# UGP2, UDP-glucose pyrophosphorylase 2, Ovis aries [A0AC11AM38]

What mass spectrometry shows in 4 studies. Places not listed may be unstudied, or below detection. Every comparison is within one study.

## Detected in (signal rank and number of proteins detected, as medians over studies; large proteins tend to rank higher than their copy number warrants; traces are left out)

- liver [#300 of 4800 (1 study)]
- lymphatic muscle cells [#320 of 770 (1 study)]
- sperm [#380 of 580 (1 study)]

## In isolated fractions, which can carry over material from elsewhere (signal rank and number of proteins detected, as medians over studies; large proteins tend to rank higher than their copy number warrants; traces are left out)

- amniotic epithelial cells, culture medium [#680 of 2400 (1 study)]